Chlorocebus sabaeus FLII FLII actin remodeling protein

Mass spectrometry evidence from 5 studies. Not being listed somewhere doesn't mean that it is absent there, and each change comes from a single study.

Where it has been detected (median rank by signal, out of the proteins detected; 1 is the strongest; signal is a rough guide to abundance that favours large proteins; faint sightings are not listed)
• Vero E6 cells: rank 680 of 5100 (2 studies, 300 to 1100)
• Vero E6 cells (Chlorocebus sabaeus with Severe acute respiratory syndrome coronavirus 2): rank 920 of 4300 (4 studies, 330 to 1200)
• COS-7 cells: rank 1400 of 7900 (1 study)